**Cupriavidus necator H16 strain 2071: proteome at 5% versus 0.05% CO2 during autotrophic growth (1 to 144 of 577)**

Cupriavidus necator H16 fixes CO2 through the Calvin–Benson–Bassham cycle while oxidising hydrogen for energy. When CO2 is scarce, Rubisco more often reacts with oxygen, producing 2-phosphoglycolate that is salvaged through glycolate and glyoxylate metabolism. Strain 2071, an engineered strain from a study of inorganic carbon uptake, was grown for 48 h under H2 and O2 with either 5% or 0.05% CO2.

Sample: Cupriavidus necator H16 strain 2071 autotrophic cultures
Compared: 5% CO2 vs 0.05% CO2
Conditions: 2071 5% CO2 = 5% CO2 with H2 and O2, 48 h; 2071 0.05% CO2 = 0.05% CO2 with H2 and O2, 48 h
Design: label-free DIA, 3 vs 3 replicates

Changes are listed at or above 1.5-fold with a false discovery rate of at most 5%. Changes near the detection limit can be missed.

Of 1978 proteins compared, 324 were higher and 253 lower in “2071 5% CO2” than in “2071 0.05% CO2”.

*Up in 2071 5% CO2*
{"Gene name": "H16_B2439", "Protein": "Probable extra-cytoplasmic solute receptor", "Fold": "20x", "q": 0.0003}
{"Gene name": "pilJ", "Protein": "Type IV pilus transmembrane protein PilJ", "Fold": "18x", "q": 0.01}
{"Gene name": "H16_B0060", "Protein": "Conserved hypothetical membrane protein", "Fold": "18x", "q": "2e-05"}
{"Gene name": "H16_A3391", "Protein": "DNA helicase", "Fold": "17x", "q": 0.0007}
{"Gene name": "H16_A1120", "Protein": "Cytochrome c553", "Fold": "15x", "q": 0.0009}
{"Gene name": "coxR", "Protein": "Putative chaperone-like ATPase, involved in protein complex assembly", "Fold": "14x", "q": 0.003}
{"Gene name": "H16_B1128", "Protein": "ABC-type transporter, periplasmic component: PepT family", "Fold": "13x", "q": 0.009}
{"Gene name": "bfr1", "Protein": "Bacterioferritin", "Fold": "12x", "q": 0.03}
{"Gene name": "H16_A3295", "Protein": "ABC-type transporter, ATPase component: PepT family", "Fold": "12x", "q": 0.0006}
{"Gene name": "xdhA1", "Protein": "Xanthine dehydrogenase, iron-sulfur cluster and FAD-binding subunit A", "Fold": "12x", "q": 0.001}
{"Gene name": "hoxM", "Protein": "Hydrogenase expression/formation protein HoxM", "Fold": "11x", "q": 0.004}
{"Gene name": "H16_A2685", "Protein": "Parvulin-like peptidyl-prolyl isomerase", "Fold": "11x", "q": 0.006}
{"Gene name": "H16_B1000", "Protein": "Methanethiol oxidase", "Fold": "9.8x", "q": 0.0002}
{"Gene name": "pilL2", "Protein": "Histidine kinase", "Fold": "9.7x", "q": 0.002}
{"Gene name": "hutG2", "Protein": "N-Formylglutamate amidohydrolase", "Fold": "9.6x", "q": 0.0007}
{"Gene name": "H16_A1576", "Protein": "Ergothioneine biosynthesis protein EgtB", "Fold": "9.5x", "q": 0.0003}
{"Gene name": "asdA", "Protein": "Aminotransferase", "Fold": "8.5x", "q": 0.002}
{"Gene name": "pilY1", "Protein": "Type IV pilus assembly protein, tip-associated adhesin PilY1", "Fold": "8.5x", "q": 0.04}
{"Gene name": "H16_A3350", "Protein": "Probable extra-cytoplasmic solute receptor", "Fold": "8.4x", "q": 0.003}
{"Gene name": "coxG1", "Protein": "Carbon monoxide dehydrogenase homolog, subunit G", "Fold": "8.2x", "q": 0.004}
{"Gene name": "H16_A3005", "Protein": "Putative aylformamidase", "Fold": "7.6x", "q": 0.02}
{"Gene name": "H16_A1103", "Protein": "Glutathione S-transferase", "Fold": "7.5x", "q": 0.002}
{"Gene name": "H16_A0742", "Protein": "MFS transporter, ACS family", "Fold": "7.3x", "q": 0.003}
{"Gene name": "H16_A3174", "Protein": "Znf/thioredoxin_put domain-containing protein", "Fold": "7.3x", "q": 0.007}
{"Gene name": "H16_B0757", "Protein": "Dioxygenase related to 2-nitropropane dioxygenase", "Fold": "7.2x", "q": 0.002}
{"Gene name": "H16_B2304", "Protein": "Hypothetical lipoprotein", "Fold": "6.9x", "q": 0.0009}
{"Gene name": "hypC", "Protein": "Hydrogenase maturation factor HypC", "Fold": "6.8x", "q": 0.006}
{"Gene name": "napA", "Protein": "Periplasmic nitrate reductase", "Fold": "6.6x", "q": "8e-05"}
{"Gene name": "H16_B0760", "Protein": "Fructose-2,6-bisphosphatase", "Fold": "6.6x", "q": 0.007}
{"Gene name": "copC", "Protein": "Copper resistance protein C", "Fold": "6.3x", "q": 0.002}
{"Gene name": "H16_A3530", "Protein": "Transcriptional regulator, AsnC-family", "Fold": "6.1x", "q": 0.003}
{"Gene name": "H16_A0407", "Protein": "Hypothetical membrane associated protein", "Fold": "6.1x", "q": 0.003}
{"Gene name": "H16_A1578", "Protein": "Transcriptional regulator, LysR-family", "Fold": "5.9x", "q": 0.03}
{"Gene name": "H16_A1520", "Protein": "ABC-type transporter, periplasmic component: HAAT family", "Fold": "5.9x", "q": 0.002}
{"Gene name": "H16_A2974", "Protein": "Cell division protein ZapA", "Fold": "5.8x", "q": 0.02}
{"Gene name": "coxN", "Protein": "Cytochrome c oxidase subunit 1", "Fold": "5.6x", "q": 0.002}
{"Gene name": "H16_A3623", "Protein": "Zn-dependent hydrolase / glyoxylase", "Fold": "5.5x", "q": 0.02}
{"Gene name": "H16_B0105", "Protein": "Ferredoxin", "Fold": "5.4x", "q": 0.05}
{"Gene name": "hoxO", "Protein": "Hydrogenase expression/formation protein HoxO", "Fold": "5.4x", "q": 0.0003}
{"Gene name": "H16_B1613", "Protein": "MoxR-like ATPase", "Fold": "5.4x", "q": 0.02}
{"Gene name": "H16_A1248", "Protein": "Predicted signal transduction protein containingCHASE, PAS, GGDEF and EAL domains", "Fold": "5.2x", "q": 0.02}
{"Gene name": "PHG069", "Protein": "Uncharacterized protein", "Fold": "5.2x", "q": 0.001}
{"Gene name": "pta1", "Protein": "Phosphotransacetylase", "Fold": "5.1x", "q": 0.0007}
{"Gene name": "H16_A1519", "Protein": "Acyl-CoA synthetase (AMP-forming)/AMP-acid ligase II", "Fold": "5x", "q": 0.001}
{"Gene name": "H16_A0977", "Protein": "Pilus assembly protein", "Fold": "5x", "q": 0.002}
{"Gene name": "H16_B0857", "Protein": "Polyketide cyclase", "Fold": "5x", "q": 0.01}
{"Gene name": "cysK2", "Protein": "Cysteine synthase", "Fold": "4.8x", "q": 0.03}
{"Gene name": "H16_A0226", "Protein": "PPK2 domain-containing protein", "Fold": "4.8x", "q": 0.001}
{"Gene name": "H16_B2143", "Protein": "TRAP-type transporter, periplasmic component", "Fold": "4.8x", "q": 0.001}
{"Gene name": "fbaB", "Protein": "Fructose-bisphosphate aldolase", "Fold": "4.8x", "q": 0.01}
{"Gene name": "coxL1", "Protein": "Aerobic-type carbon monoxide dehydrogenase homolog, large subunit", "Fold": "4.8x", "q": "8e-05"}

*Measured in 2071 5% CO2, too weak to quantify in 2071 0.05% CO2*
{"Gene": "H16_B2432", "Protein": "Type VI secretion system tube protein Hcp", "Replicates detected": "3/3"}
{"Gene": "H16_B2434", "Protein": "Type VI secretion system contractile sheath small subunit", "Replicates detected": "3/3"}
{"Gene": "H16_B1353", "Protein": "Insecticidal toxin complex protein", "Replicates detected": "3/3"}
{"Gene": "PHG065", "Protein": "Putative", "Replicates detected": "3/3"}
{"Gene": "napB", "Protein": "Periplasmic nitrate reductase, electron transfer subunit", "Replicates detected": "3/3"}
{"Gene": "H16_B0580", "Protein": "Acyl-CoA dehydrogenase", "Replicates detected": "3/3"}
{"Gene": "H16_B0713", "Protein": "Short-chain alcohol dehydrogenase", "Replicates detected": "3/3"}
{"Gene": "H16_A1019", "Protein": "ABC-type transporter, periplasmic component: SulT family", "Replicates detected": "3/3"}
{"Gene": "H16_B1987", "Protein": "CMD domain-containing protein", "Replicates detected": "3/3"}
{"Gene": "H16_B0714", "Protein": "4-Coumarate-CoA ligase", "Replicates detected": "3/3"}
{"Gene": "H16_B2423", "Protein": "Periplasmic solute binding protein", "Replicates detected": "3/3"}
{"Gene": "H16_B2415", "Protein": "ImpA_N domain-containing protein", "Replicates detected": "3/3"}
{"Gene": "H16_A0964", "Protein": "CMD domain-containing protein", "Replicates detected": "3/3"}
{"Gene": "H16_A1604", "Protein": "MoxR-like ATPase", "Replicates detected": "3/3"}
{"Gene": "H16_A1942", "Protein": "Uncharacterized protein", "Replicates detected": "3/3"}
{"Gene": "H16_B1628", "Protein": "EF-hand domain-containing protein", "Replicates detected": "3/3"}
{"Gene": "glgP", "Protein": "Alpha-1,4 glucan phosphorylase", "Replicates detected": "3/3"}
{"Gene": "hypD2", "Protein": "Hydrogenase maturation factor", "Replicates detected": "3/3"}
{"Gene": "H16_A1585", "Protein": "CMD domain protein", "Replicates detected": "3/3"}
{"Gene": "H16_B1973", "Protein": "Probable extra-cytoplasmic solute receptor", "Replicates detected": "3/3"}
{"Gene": "cyoB3", "Protein": "Bo3-type chinol oxidase, subunit I", "Replicates detected": "3/3"}
{"Gene": "H16_B2138", "Protein": "Secretion protein HlyD (IPR006143, HlyD)", "Replicates detected": "3/3"}
{"Gene": "H16_A2200", "Protein": "Formate hydrogenlyase subunit 5", "Replicates detected": "3/3"}
{"Gene": "H16_B2418", "Protein": "Type VI secretion system baseplate subunit TssK", "Replicates detected": "3/3"}
{"Gene": "H16_B1984", "Protein": "NmrA domain-containing protein", "Replicates detected": "3/3"}
{"Gene": "H16_A3557", "Protein": "DUF2314 domain-containing protein", "Replicates detected": "3/3"}
{"Gene": "H16_A2513", "Protein": "Hypothetical membrane associated protein", "Replicates detected": "3/3"}
{"Gene": "hypC2", "Protein": "HypC/HybG/HupF family hydrogenase formation chaperone", "Replicates detected": "3/3"}
{"Gene": "H16_B1920", "Protein": "Hydrolase isochorismatase family", "Replicates detected": "3/3"}
{"Gene": "H16_B2414", "Protein": "Uncharacterized protein", "Replicates detected": "3/3"}
{"Gene": "H16_B1585", "Protein": "YCII domain-containing protein", "Replicates detected": "3/3"}
{"Gene": "H16_A2701", "Protein": "L-histidine N(Alpha)-methyltransferase", "Replicates detected": "3/3"}
{"Gene": "napD", "Protein": "Chaperone NapD", "Replicates detected": "3/3"}
{"Gene": "metW", "Protein": "Methionine biosynthesis protein MetW", "Replicates detected": "3/3"}
{"Gene": "H16_B1986", "Protein": "Cupin_2 domain-containing protein", "Replicates detected": "3/3"}

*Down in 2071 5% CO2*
{"Symbol": "H16_A3600", "Description": "2-Hydroxy-3-oxopropionate reductase", "Fold": "53x", "q": 0.001}
{"Symbol": "H16_A0083", "Description": "Outer membrane protein (Porin)", "Fold": "41x", "q": "9e-05"}
{"Symbol": "H16_B0509", "Description": "Outer membrane receptor, TonB dependent", "Fold": "40x", "q": 0.0002}
{"Symbol": "narX", "Description": "Sensor protein", "Fold": "23x", "q": 0.01}
{"Symbol": "H16_A3402", "Description": "Outer membrane protein (Porin)", "Fold": "18x", "q": 0.002}
{"Symbol": "cbbZP", "Description": "Phosphoglycolate phosphatase, plasmid", "Fold": "16x", "q": 0.0002}
{"Symbol": "pyk2", "Description": "Pyruvate kinase", "Fold": "13x", "q": 0.009}
{"Symbol": "H16_A1212", "Description": "PPK2 domain-containing protein", "Fold": "13x", "q": 0.001}
{"Symbol": "norA", "Description": "Iron-sulfur cluster repair protein YtfE", "Fold": "12x", "q": 0.0003}
{"Symbol": "cbbB", "Description": "Formate dehydrogenase, alpha chain", "Fold": "12x", "q": "8e-05"}
{"Symbol": "norA2", "Description": "NorA2 protein (NorA2)", "Fold": "11x", "q": 0.0001}
{"Symbol": "narJ", "Description": "Respiratory nitrate reductase subunit", "Fold": "10x", "q": 0.002}
{"Symbol": "folE2", "Description": "GTP cyclohydrolase FolE2", "Fold": "10x", "q": 0.01}
{"Symbol": "PHG234", "Description": "DUF2249 domain-containing protein", "Fold": "9.8x", "q": 0.0004}
{"Symbol": "cbxXC", "Description": "Protein CbxX, chromosomal", "Fold": "9.6x", "q": "2e-05"}
{"Symbol": "H16_A3731", "Description": "Outer membrane efflux protein", "Fold": "9.5x", "q": 0.002}
{"Symbol": "PHG126", "Description": "Probable ferrisiderophore receptor protein, TonB dependent", "Fold": "8.9x", "q": 0.0002}
{"Symbol": "H16_A0558", "Description": "SnoaL-like domain-containing protein", "Fold": "8.3x", "q": "4e-05"}
{"Symbol": "H16_B2356", "Description": "Predicted periplasmic or secreted lipoprotein", "Fold": "8.2x", "q": 0.006}
{"Symbol": "dadA6", "Description": "D-amino-acid dehydrogenase", "Fold": "8x", "q": 0.0009}
{"Symbol": "H16_A3598", "Description": "Glyoxylate carboligase", "Fold": "7.9x", "q": "2e-05"}
{"Symbol": "cbxXP", "Description": "Protein CbxX, plasmid", "Fold": "7.8x", "q": "6e-05"}
{"Symbol": "cbbGP", "Description": "Glyceraldehyde-3-phosphate dehydrogenase, plasmid", "Fold": "7.7x", "q": "4e-05"}
{"Symbol": "phhA", "Description": "Phenylalanine-4-hydroxylase", "Fold": "7.4x", "q": 0.002}
{"Symbol": "cfxP", "Description": "Phosphoribulokinase, chromosomal", "Fold": "7.2x", "q": "2e-05"}
{"Symbol": "hutU1", "Description": "Urocanate hydratase", "Fold": "7x", "q": 0.006}
{"Symbol": "cbbZC", "Description": "Phosphoglycolate phosphatase, chromosomal", "Fold": "6.8x", "q": 0.001}
{"Symbol": "cbbL1", "Description": "Ribulose bisphosphate carboxylase large chain, chromosomal", "Fold": "6.7x", "q": "6e-05"}
{"Symbol": "H16_A3164", "Description": "Predicted short chain dehydrogenase", "Fold": "6.7x", "q": 0.007}
{"Symbol": "thiO", "Description": "Thiamine biosynthesis oxidoreductase", "Fold": "6.5x", "q": 0.0009}
{"Symbol": "cbbS", "Description": "Ribulose bisphosphate carboxylase small subunit, plasmid", "Fold": "6.4x", "q": 0.0002}
{"Symbol": "norB", "Description": "Nitric oxide reductase qNor type", "Fold": "6.3x", "q": 0.002}
{"Symbol": "H16_A1971", "Description": "Acyl-CoA synthetase (AMP-forming)/AMP-acid ligase II", "Fold": "6x", "q": 0.002}
{"Symbol": "fbp3", "Description": "Fructose-1,6-bisphosphatase class 1 3", "Fold": "6x", "q": "2e-05"}
{"Symbol": "alpH", "Description": "Allophanate hydrolase", "Fold": "5.9x", "q": 0.006}
{"Symbol": "H16_A3308", "Description": "ABC-type transporter, ATPase component: PAAT family", "Fold": "5.9x", "q": 0.02}
{"Symbol": "cbbGC", "Description": "Glyceraldehyde-3-phosphate dehydrogenase, chromosomal", "Fold": "5.9x", "q": 0.0007}
{"Symbol": "dppD1", "Description": "ABC-type transporter, duplicated ATPase domains:PepT family", "Fold": "5.9x", "q": 0.001}
{"Symbol": "pyk3", "Description": "Pyruvate kinase", "Fold": "5.8x", "q": "6e-05"}
{"Symbol": "cbbTP", "Description": "Transketolase, plasmid", "Fold": "5.7x", "q": "5e-05"}
{"Symbol": "norB2", "Description": "Nitric oxide reductase qNor type (NorB2)", "Fold": "5.6x", "q": 0.007}
{"Symbol": "H16_B1980", "Description": "Indolepyruvate ferredoxin oxidoreductase", "Fold": "5.6x", "q": 0.002}
{"Symbol": "hfq", "Description": "RNA-binding protein Hfq", "Fold": "5.5x", "q": 0.003}
{"Symbol": "cbbTC", "Description": "Transketolase, chromosomal", "Fold": "5.5x", "q": "4e-05"}
{"Symbol": "selO", "Description": "Protein adenylyltransferase SelO", "Fold": "5.2x", "q": 0.0002}
{"Symbol": "H16_A3284", "Description": "Outer membrane protein (Porin)", "Fold": "5.2x", "q": 0.008}
{"Symbol": "cbbL2", "Description": "Ribulose bisphosphate carboxylase large chain, plasmid", "Fold": "5.1x", "q": "6e-05"}
{"Symbol": "cbbYP", "Description": "Protein CbbY, plasmid", "Fold": "5x", "q": 0.004}
{"Symbol": "cbbYC", "Description": "Protein CbbY, chromosomal", "Fold": "5x", "q": 0.0005}
{"Symbol": "ivd2", "Description": "Isovaleryl-CoA dehydrogenase", "Fold": "4.8x", "q": 0.003}
{"Symbol": "H16_A1974", "Description": "Acetyl/propionyl-CoA carboxylase, alpha subunit", "Fold": "4.8x", "q": 0.002}

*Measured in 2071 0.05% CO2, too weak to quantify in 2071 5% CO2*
{"Symbol": "ompW2", "Description": "Porin, OmpW family", "Replicates detected": "3/3"}
{"Symbol": "hyi2", "Description": "Hydroxypyruvate isomerase", "Replicates detected": "3/3"}
{"Symbol": "ubiV", "Description": "Ubiquinone biosynthesis protein UbiV", "Replicates detected": "3/3"}
{"Symbol": "ccoN", "Description": "Cytochrome-c oxidase", "Replicates detected": "3/3"}
{"Symbol": "H16_B0960", "Description": "Iron-sulfur cluster carrier protein", "Replicates detected": "3/3"}
{"Symbol": "hemN", "Description": "Oxygen-independent coproporphyrinogen III oxidase", "Replicates detected": "3/3"}
{"Symbol": "H16_B2340", "Description": "BON domain-containing protein", "Replicates detected": "3/3"}

At high CO2, Calvin cycle proteins (chromosomal Rubisco large chain, phosphoribulokinase, CbbX) and the 2-phosphoglycolate salvage route (phosphoglycolate phosphatases, glyoxylate carboligase, 2-hydroxy-3-oxopropionate reductase, glycolate oxidase subunit) are lower, consistent with less Rubisco oxygenation. Type IV pilus proteins, hydrogenase maturation factors HoxM and HypC, and several type VI secretion components are higher. Cultures at different CO2 levels may reach different cell densities, so growth-phase effects could contribute.